## PG 16:0_16:0

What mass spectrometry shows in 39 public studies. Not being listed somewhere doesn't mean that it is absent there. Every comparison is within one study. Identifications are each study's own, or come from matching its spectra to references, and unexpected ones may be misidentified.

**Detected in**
  heart (Mus musculus) | 3 studies
  liver (Mus musculus) | 3 studies
  left ventricle (Homo sapiens) | 2 studies
  basal ganglia (Mus musculus) | 2 studies
  cerebellum (Mus musculus) | 2 studies
  cerebral cortex (Mus musculus) | 2 studies
  hippocampus (Mus musculus) | 2 studies
  hypothalamus (Mus musculus) | 2 studies
  medulla (Mus musculus) | 2 studies
  midbrain (Mus musculus) | 2 studies
  olfactory bulb (Mus musculus) | 2 studies
  pons (Mus musculus) | 2 studies
  thalamus (Mus musculus) | 2 studies
  cecal contents (Mus musculus) | 2 studies
  cerebrum (Mus musculus) | 2 studies
  right ventricle (Rattus norvegicus) | 2 studies
  aerial parts (Arabidopsis thaliana) | 1 study
  shoot (Arabidopsis thaliana) | 1 study
  1771 cells (Canis lupus familiaris) | 1 study
  Abram cells (Canis lupus familiaris) | 1 study
  CML6M cells (Canis lupus familiaris) | 1 study
  CMT12 cells (Canis lupus familiaris) | 1 study
  CMT27 cells (Canis lupus familiaris) | 1 study
  Cindy-HSA cells (Canis lupus familiaris) | 1 study
  D17 cells (Canis lupus familiaris) | 1 study
  DH82 cells (Canis lupus familiaris) | 1 study
  Den-HSA cells (Canis lupus familiaris) | 1 study
  Gracie cells (Canis lupus familiaris) | 1 study
  Moresco cells (Canis lupus familiaris) | 1 study
  Nike cells (Canis lupus familiaris) | 1 study
  OS24 cells (Canis lupus familiaris) | 1 study
  OSA8 cells (Canis lupus familiaris) | 1 study
  PARKS cells (Canis lupus familiaris) | 1 study
  SB cells (Canis lupus familiaris) | 1 study
  Tyler1 cells (Canis lupus familiaris) | 1 study
  fruit (Fragaria x ananassa) | 1 study
  HEK293 cells (Homo sapiens) | 1 study
  bone (Homo sapiens) | 1 study
  stool (Homo sapiens) | 1 study
  fallopian tube epithelial cells (Homo sapiens) | 1 study
  A375 cells (Homo sapiens) | 1 study
  A549 cells (Homo sapiens) | 1 study
  A549 cells (Homo sapiens with Rickettsia parkeri) | 1 study
  feces (Homo sapiens) | 1 study
  HCT116 spheroids (Homo sapiens) | 1 study
  HT-29 spheroids (Homo sapiens) | 1 study
  RCC4 cells (Homo sapiens) | 1 study
  leaf (Lactuca sativa) | 1 study
  brain (Mesocricetus auratus) | 1 study
  adrenal gland (Mus musculus) | 1 study
  brain (Mus musculus) | 1 study
  brown adipose tissue (Mus musculus) | 1 study
  eye (Mus musculus) | 1 study
  feces (Mus musculus) | 1 study
  kidney (Mus musculus) | 1 study
  skeletal muscle (Mus musculus) | 1 study
  small intestine (Mus musculus) | 1 study
  testis (Mus musculus) | 1 study
  small intestine contents (Mus musculus) | 1 study
  lung (Mus musculus) | 1 study
  lung (Mus musculus with Mycobacterium tuberculosis) | 1 study
  stomach contents (Mus musculus) | 1 study
  proximal small intestine contents (Mus musculus) | 1 study
  colon contents (Mus musculus) | 1 study
  liver tumor (Mus musculus) | 1 study
  bronchoalveolar lavage fluid (Mus musculus) | 1 study
  spinal cord (Mus musculus) | 1 study
  bone marrow-derived macrophages (Mus musculus) | 1 study
  cultured cells (Mycoplasma mycoides) | 1 study
  white adipose tissue (Myotis lucifugus) | 1 study
  leaf (Ocimum basilicum) | 1 study
  aerial parts (Oryza sativa) | 1 study
  kidney (Rattus norvegicus) | 1 study
  lung (Rattus norvegicus) | 1 study
  aerial parts (Solanum melongena) | 1 study
  optic tectum (Xenopus laevis) | 1 study

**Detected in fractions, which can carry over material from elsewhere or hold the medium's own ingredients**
  frontal cortex, extracellular vesicles (Homo sapiens) | 1 study
  heart, mitochondria (Mus musculus) | 1 study
  skeletal muscle, mitochondria (Mus musculus) | 1 study

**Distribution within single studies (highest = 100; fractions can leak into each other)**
  Mus musculus: midbrain 100, medulla 97, pons 86, cerebral cortex 78, down to cerebellum 35
  Mus musculus: medulla 100, midbrain 97, cerebral cortex 89, pons 83, down to cerebellum 45

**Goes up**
  human A375 melanoma cells; vemurafenib-resistant vs parental: 3.1× (n=4)
  human HCT 116 colon carcinoma cells; outer layer of 3D spheroid vs 2D monolayer: 2.1× (n=4)
  hearts of adult male C57BL/6J mice; transverse aortic constriction vs sham, in Pla2g6 wild-type mice: 2.3× (n=4)

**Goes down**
  luminal contents of the cecum of C57BL/6 mice; amoxicillin vs vehicle: 8.5× (n=6)
  hearts of adult male C57BL/6J mice; cardiomyocyte-specific Pla2g6 knockout vs wild type, both after transverse aortic constriction: 1.7× (n=5)

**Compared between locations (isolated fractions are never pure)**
  brain regions of 92-week-old wild-type C57BL/6N mice; cerebellum vs cerebral cortex: 2× lower (n=16)